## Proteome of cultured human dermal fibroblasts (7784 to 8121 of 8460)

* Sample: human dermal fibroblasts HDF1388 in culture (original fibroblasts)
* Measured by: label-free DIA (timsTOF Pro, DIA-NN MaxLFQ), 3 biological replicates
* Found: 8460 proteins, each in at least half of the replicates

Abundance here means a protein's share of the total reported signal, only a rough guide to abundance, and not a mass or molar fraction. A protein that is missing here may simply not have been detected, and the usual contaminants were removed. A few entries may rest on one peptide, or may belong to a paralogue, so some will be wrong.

* PHF12	6 ppm
* C4orf33	6 ppm, detected in 2 of 3
* VRK3	6 ppm
* TAF1	6 ppm
* ZHX3	6 ppm
* ALDOB	6 ppm, detected in 2 of 3
* SIRT6	6 ppm
* CEBPB	6 ppm
* TP53	6 ppm, detected in 2 of 3
* PDCD7	6 ppm
* GABRD	6 ppm, detected in 2 of 3
* NCOA3	6 ppm
* DIAPH3	6 ppm, detected in 2 of 3
* CYP7B1	6 ppm
* BCAM	6 ppm, detected in 2 of 3
* ANKK1	6 ppm, detected in 2 of 3
* S100A2	5.9 ppm
* SPATA33	5.9 ppm
* ANKRD10	5.9 ppm, detected in 2 of 3
* PRPF18	5.9 ppm
* NEK5	5.9 ppm, detected in 2 of 3
* AGRN	5.9 ppm, detected in 2 of 3
* PLEKHJ1	5.9 ppm
* TCTN2	5.9 ppm
* SIX4	5.9 ppm
* ZNF280D	5.9 ppm, detected in 2 of 3
* RXRA	5.9 ppm
* TBCCD1	5.9 ppm
* MSX2	5.9 ppm, detected in 2 of 3
* NCOA7	5.9 ppm
* CD82	5.9 ppm
* GPR137B	5.9 ppm, detected in 2 of 3
* PEX11G	5.9 ppm
* ENTPD4	5.9 ppm
* DROSHA	5.9 ppm, detected in 2 of 3
* TUBE1	5.9 ppm
* MTRF1L	5.8 ppm, detected in 2 of 3
* KSR1	5.8 ppm
* SLC28A3	5.8 ppm, detected in 2 of 3
* ZBTB33	5.8 ppm, detected in 2 of 3
* NECTIN1	5.8 ppm
* APOBEC3H	5.8 ppm
* ST3GAL1	5.8 ppm, detected in 2 of 3
* DUSP11	5.8 ppm
* CLN3	5.8 ppm
* NPTX1	5.8 ppm, detected in 2 of 3
* CNOT6L	5.8 ppm
* KIAA1549	5.8 ppm
* SMIM26	5.8 ppm
* TAF5	5.8 ppm
* TEPSIN	5.8 ppm
* SFXN5	5.8 ppm
* KITLG	5.8 ppm, detected in 2 of 3
* FUNDC1	5.8 ppm, detected in 2 of 3
* ORMDL1	5.8 ppm
* UBXN2B	5.8 ppm, detected in 2 of 3
* TRAPPC6A	5.8 ppm
* E2F3	5.7 ppm
* HEXD	5.7 ppm
* POT1	5.7 ppm
* ASB15	5.7 ppm, detected in 2 of 3
* EXTL2	5.7 ppm, detected in 2 of 3
* PLEKHB2	5.7 ppm, detected in 2 of 3
* MKRN1	5.7 ppm, detected in 2 of 3
* CMTR2	5.7 ppm
* PIBF1	5.7 ppm
* INO80B	5.7 ppm, detected in 2 of 3
* CHCHD5	5.7 ppm
* RBM23	5.7 ppm
* ING2	5.7 ppm, detected in 2 of 3
* CHFR	5.7 ppm
* TBC1D25	5.7 ppm
* ACOX1	5.6 ppm
* DHX34	5.6 ppm
* CCDC82	5.6 ppm, detected in 2 of 3
* ATAD2	5.6 ppm, detected in 2 of 3
* PEG10	5.6 ppm
* LARP1B	5.6 ppm
* CMA1	5.6 ppm
* TECTA	5.6 ppm
* SREBF2	5.6 ppm
* OAF	5.6 ppm
* MTRF1	5.6 ppm
* GRK6	5.5 ppm
* FBXL14	5.5 ppm
* DERPC	5.5 ppm, detected in 2 of 3
* ZNF446	5.5 ppm
* SP1	5.5 ppm
* EIF1B	5.5 ppm
* ZNF414	5.5 ppm, detected in 2 of 3
* GNMT	5.5 ppm
* PORCN	5.5 ppm
* FUOM	5.5 ppm
* C16orf87	5.5 ppm
* KIF22	5.5 ppm, detected in 2 of 3
* FAM111A	5.5 ppm
* DDX55	5.5 ppm
* TIAM1	5.5 ppm
* PHF14	5.5 ppm
* GPC4	5.5 ppm, detected in 2 of 3
* IFI30	5.5 ppm, detected in 2 of 3
* KDM4A	5.4 ppm
* ADM	5.4 ppm
* HLA-DMA	5.4 ppm
* TXNDC16	5.4 ppm
* NADK	5.4 ppm
* CNEP1R1	5.4 ppm, detected in 2 of 3
* SCML2	5.4 ppm
* MREG	5.4 ppm
* HAUS2	5.4 ppm
* NAV3	5.4 ppm, detected in 2 of 3
* CHCHD7	5.4 ppm
* PRMT2	5.4 ppm
* CFAP96	5.4 ppm
* TNFRSF10C	5.4 ppm
* ABHD17A	5.4 ppm
* LCOR	5.4 ppm
* PRKAR2B	5.3 ppm
* CDC20	5.3 ppm, detected in 2 of 3
* RYR1	5.3 ppm, detected in 2 of 3
* ZFP64	5.3 ppm
* ABITRAM	5.3 ppm
* CCNT1	5.3 ppm
* FHIP1B	5.3 ppm, detected in 2 of 3
* KLF3	5.3 ppm, detected in 2 of 3
* CFAP418	5.3 ppm
* ZNF469	5.3 ppm, detected in 2 of 3
* CCNC	5.3 ppm, detected in 2 of 3
* NOTCH1	5.3 ppm
* TMEM200A	5.3 ppm
* POLA2	5.3 ppm
* GTPBP3	5.3 ppm
* AGAP11	5.3 ppm, detected in 2 of 3
* MEGF9	5.3 ppm
* ZMIZ1	5.3 ppm, detected in 2 of 3
* DYNC2LI1	5.3 ppm
* ADIPOR1	5.2 ppm
* SIPA1L2	5.2 ppm, detected in 2 of 3
* EPC2	5.2 ppm
* LIN37	5.2 ppm, detected in 2 of 3
* DHRS3	5.2 ppm
* WBP4	5.2 ppm
* SNX25	5.2 ppm
* FBXO41	5.2 ppm, detected in 2 of 3
* SENP2	5.2 ppm, detected in 2 of 3
* FASTKD3	5.2 ppm
* SPRED1	5.2 ppm
* VWA1	5.2 ppm
* GAB2	5.2 ppm
* MN1	5.1 ppm
* LRP4	5.1 ppm
* FAM3A	5.1 ppm
* PPP1R13L	5.1 ppm
* POLA1	5.1 ppm, detected in 2 of 3
* ANKRD26	5.1 ppm
* RNF135	5.1 ppm
* ARHGEF3	5.1 ppm
* TPK1	5.1 ppm, detected in 2 of 3
* SVBP	5.1 ppm
* MAP3K8	5.1 ppm
* FANCI	5.1 ppm, detected in 2 of 3
* PLCL1	5.1 ppm
* TTC19	5.1 ppm, detected in 2 of 3
* LIMD2	5.1 ppm
* NABP1	5.1 ppm, detected in 2 of 3
* KPNA5	5 ppm
* LRP11	5 ppm
* PLPPR2	5 ppm
* SDHAF2	5 ppm, detected in 2 of 3
* B9D1	5 ppm
* ZNF609	5 ppm, detected in 2 of 3
* ZBED5	5 ppm, detected in 2 of 3
* RGS11	5 ppm, detected in 2 of 3
* FGF5	5 ppm, detected in 2 of 3
* SETD1B	5 ppm
* STK35	5 ppm, detected in 2 of 3
* ZMYND15	5 ppm, detected in 2 of 3
* KLHL20	5 ppm
* SLC29A1	5 ppm
* ZSWIM5	5 ppm
* VDR	5 ppm
* WRN	5 ppm
* JCHAIN	5 ppm
* SMIM45	5 ppm
* ARHGEF28	5 ppm, detected in 2 of 3
* B3GALNT1	5 ppm, detected in 2 of 3
* ZNF668	5 ppm
* DGAT1	5 ppm
* GEM	5 ppm
* GEMIN2	5 ppm
* CDKN1B	5 ppm
* GMEB1	4.9 ppm
* WBP1L	4.9 ppm
* POLR3E	4.9 ppm
* CDKN2B	4.9 ppm
* TRMT10A	4.9 ppm, detected in 2 of 3
* PLPPR4	4.9 ppm
* CPE	4.9 ppm
* ORMDL2	4.9 ppm, detected in 2 of 3
* FAM171A1	4.9 ppm
* CHTF18	4.9 ppm, detected in 2 of 3
* TMEM248	4.9 ppm
* BRIP1	4.9 ppm, detected in 2 of 3
* A1L4Q6, Putative uncharacterized protein FLJ41423	4.9 ppm, detected in 2 of 3
* FURIN	4.9 ppm
* GPATCH4	4.9 ppm
* RGPD5	4.8 ppm
* ROGDI	4.8 ppm
* MCAM	4.8 ppm, detected in 2 of 3
* USP38	4.8 ppm
* RYK	4.8 ppm
* ABHD6	4.8 ppm
* MARCHF6	4.8 ppm
* TM7SF2	4.8 ppm, detected in 2 of 3
* EDEM2	4.8 ppm
* WSB2	4.8 ppm
* SH3RF3	4.8 ppm
* SLC35A3	4.8 ppm, detected in 2 of 3
* RIC8B	4.8 ppm
* NDN	4.8 ppm
* LAMC3	4.8 ppm
* ZC3H12A	4.8 ppm
* SMUG1	4.8 ppm
* GPATCH1	4.8 ppm
* HOMER1	4.8 ppm, detected in 2 of 3
* BST2	4.8 ppm, detected in 2 of 3
* CCNE1	4.8 ppm, detected in 2 of 3
* ARAP3	4.8 ppm
* ZNF548	4.8 ppm, detected in 2 of 3
* HAPLN1	4.8 ppm
* CTNS	4.8 ppm, detected in 2 of 3
* RAP1GAP	4.8 ppm
* NRDE2	4.7 ppm
* ZBTB40	4.7 ppm
* ATP6V0C	4.7 ppm, detected in 2 of 3
* USP36	4.7 ppm
* YJU2B	4.7 ppm, detected in 2 of 3
* PTPN21	4.7 ppm
* ODAPH	4.7 ppm, detected in 2 of 3
* TIAM2	4.7 ppm, detected in 2 of 3
* MKNK1	4.7 ppm
* CIBAR1	4.7 ppm, detected in 2 of 3
* USP20	4.7 ppm
* ELF2	4.7 ppm
* CDK20	4.7 ppm
* LXN	4.7 ppm, detected in 2 of 3
* TMEM268	4.7 ppm, detected in 2 of 3
* C6orf132	4.7 ppm
* TMEM45A	4.7 ppm
* CRLS1	4.7 ppm, detected in 2 of 3
* MIEF2	4.6 ppm
* TFB1M	4.6 ppm
* TPRN	4.6 ppm
* ADCY3	4.6 ppm
* CCN4	4.6 ppm, detected in 2 of 3
* ZMAT3	4.6 ppm
* DNAAF9	4.6 ppm, detected in 2 of 3
* ST3GAL4	4.6 ppm, detected in 2 of 3
* VSIR	4.6 ppm
* XKR8	4.6 ppm, detected in 2 of 3
* RREB1	4.6 ppm
* OBI1	4.5 ppm, detected in 2 of 3
* KANSL3	4.5 ppm
* FIZ1	4.5 ppm, detected in 2 of 3
* PCDHGC5	4.5 ppm, detected in 2 of 3
* ORC4	4.5 ppm
* POLM	4.5 ppm, detected in 2 of 3
* ATRIP	4.5 ppm
* SMCR8	4.5 ppm, detected in 2 of 3
* LGALSL	4.5 ppm
* RGL4	4.5 ppm
* MTG2	4.5 ppm
* ZNF436	4.5 ppm
* ZCCHC9	4.5 ppm
* TIAL1	4.5 ppm
* ZBTB43	4.5 ppm, detected in 2 of 3
* RPTN	4.5 ppm, detected in 2 of 3
* METTL21A	4.5 ppm, detected in 2 of 3
* SAV1	4.4 ppm
* ENTPD6	4.4 ppm
* USP53	4.4 ppm
* PHF20L1	4.4 ppm, detected in 2 of 3
* CYP2C9	4.4 ppm, detected in 2 of 3
* TTF1	4.4 ppm
* POLE4	4.4 ppm, detected in 2 of 3
* KLF12	4.4 ppm
* GNA14	4.4 ppm, detected in 2 of 3
* MRPL42	4.4 ppm, detected in 2 of 3
* F11	4.4 ppm, detected in 2 of 3
* UQCC4	4.4 ppm
* SLC35A1	4.4 ppm
* RACGAP1	4.3 ppm, detected in 2 of 3
* NABP2	4.3 ppm, detected in 2 of 3
* DGCR2	4.3 ppm
* ADAT2	4.3 ppm
* ZNF185	4.3 ppm
* POLR3D	4.3 ppm, detected in 2 of 3
* CCP110	4.3 ppm, detected in 2 of 3
* AGMAT	4.3 ppm, detected in 2 of 3
* B9D2	4.3 ppm
* HMCES	4.3 ppm
* STIMATE	4.3 ppm
* DCAF4	4.3 ppm, detected in 2 of 3
* TSPAN31	4.3 ppm
* EBF3	4.3 ppm
* TMEM222	4.3 ppm
* ASPG	4.3 ppm
* FOLR1	4.2 ppm
* EBF2	4.2 ppm, detected in 2 of 3
* STC1	4.2 ppm, detected in 2 of 3
* GSTM4	4.2 ppm, detected in 2 of 3
* SLC2A5	4.2 ppm, detected in 2 of 3
* IL23R	4.2 ppm, detected in 2 of 3
* TTK	4.2 ppm, detected in 2 of 3
* ECHDC2	4.2 ppm, detected in 2 of 3
* STX1B	4.2 ppm
* TYSND1	4.2 ppm, detected in 2 of 3
* SPHKAP	4.2 ppm
* GGT5	4.2 ppm, detected in 2 of 3
* WDHD1	4.2 ppm, detected in 2 of 3
* SYT4	4.2 ppm, detected in 2 of 3
* KLHL26	4.1 ppm
* CHAC2	4.1 ppm
* ZFAND4	4.1 ppm, detected in 2 of 3
* CFD	4.1 ppm, detected in 2 of 3
* ZNF362	4.1 ppm, detected in 2 of 3
* ARHGAP6	4.1 ppm, detected in 2 of 3
* CP	4.1 ppm
* MED13L	4.1 ppm, detected in 2 of 3
* PDE7B	4.1 ppm, detected in 2 of 3
* TRMT13	4.1 ppm
* SLC43A1	4.1 ppm
* KMT2C	4.1 ppm
* PTPN22	4 ppm, detected in 2 of 3
* ANKRD28	4 ppm
* RP1	4 ppm, detected in 2 of 3
* TTC33	4 ppm
* SLC39A9	4 ppm